## Fibrinopeptide A

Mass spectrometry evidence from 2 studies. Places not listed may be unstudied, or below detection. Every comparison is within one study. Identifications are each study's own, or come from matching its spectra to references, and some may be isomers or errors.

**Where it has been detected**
• blood serum (Homo sapiens with Plasmodium falciparum): 1 study
• blood plasma (Homo sapiens): 1 study

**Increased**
• Plasmodium falciparum malaria vs before infection, in serum of children: 2.9× (n=99)